**Mus musculus INO80 complex subunit C (Ino80c)**

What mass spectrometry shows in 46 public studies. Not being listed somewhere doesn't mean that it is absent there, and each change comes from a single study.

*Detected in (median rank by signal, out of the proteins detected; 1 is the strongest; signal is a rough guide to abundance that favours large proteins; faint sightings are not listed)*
• intestinal crypts — no. 1800 of 4100 (1 study)
• glomerulus — no. 2600 of 6300 (1 study)
• immortalized bone marrow-derived macrophages — no. 2600 of 4900 (1 study)
• pancreatic cancer organoids — no. 2800 of 5100 (1 study)
• CD8+ T cells — no. 3600 of 7100 (5 studies, 3100 to 4700)
• embryonic stem cells — no. 3600 of 6500 (6 studies, 2000 to 4800)
• neural progenitor cells — no. 3600 of 6300 (1 study)
• microglia — no. 3800 of 6700 (4 studies, 3000 to 6200)
• B cells — no. 4000 of 6800 (2 studies, 3800 to 4200)
• spleen — no. 4400 of 7800 (4 studies, 3700 to 5500)
• CD4+ T cells — no. 4300 of 6700 (4 studies, 3700 to 4900)
• Hepa 1-6 cells — no. 4700 of 7800 (1 study)
• embryonic fibroblasts — no. 4800 of 7700 (2 studies, 3500 to 6000)
• round spermatids — no. 4500 of 7000 (1 study)
• activated B cells — no. 4800 of 7800 (2 studies, 4700 to 4900)
• peritoneal macrophages — no. 4500 of 6800 (1 study)
• thymus — no. 4900 of 8000 (1 study)
• hepatoma cells — no. 5300 of 8600 (1 study)
• BV-2 cells — no. 5300 of 8100 (1 study)
• blood progenitor cells — no. 5300 of 8300 (1 study)
• IMG microglial cells — no. 5100 of 7300 (1 study)
• ovary — no. 5300 of 7900 (1 study)

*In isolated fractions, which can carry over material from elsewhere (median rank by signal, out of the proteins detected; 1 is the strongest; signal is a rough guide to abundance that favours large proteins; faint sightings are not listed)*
• embryonic stem cells, chromatin — no. 720 of 6100 (2 studies, 280 to 1200)

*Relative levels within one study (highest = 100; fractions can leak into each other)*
• MII oocytes 100, late 2-cell embryo 4
• microglia 100, BV-2 cells 21, cultured microglia 9
• fractions of neural stem cells: nucleus 100, whole 68, cytosol 25

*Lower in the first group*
• B cells purified from lymph nodes of adult C57BL/6 mice; anti-CD40 + IL-4 (40 h) vs naive: 1.6-fold (n=3)
• B cells purified from lymph nodes of adult C57BL/6 mice; anti-IgM + anti-CD40 + IL-4 (40 h) vs naive: 1.6-fold (n=3)
• B cells purified from lymph nodes of adult C57BL/6 mice; anti-IgM + IL-4 (40 h) vs naive: 1.7-fold (n=3)
• brain of C57BL/6J mice; 4 weeks vs 1 week of age: 1.7-fold (n=9)
• kidney of C57BL/6J mice; 4 weeks vs 1 week of age: 1.9-fold (n=10)

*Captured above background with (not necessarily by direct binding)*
• mitotic lysate pellet of metaphase-arrested mouse E14Tg2a embryonic stem cells; flow-sorted mitotic chromosomes vs mitotic lysate pellet: 6.1-fold (n=3)
• immunoprecipitates from liver nuclear extracts of mice; anti-PER2 immunoprecipitation from wild-type vs Per1/2 knockout extract: 7-fold (n=2)

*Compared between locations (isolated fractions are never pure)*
• mouse neural stem cells; nucleus vs cytosol: 4-fold higher (n=4)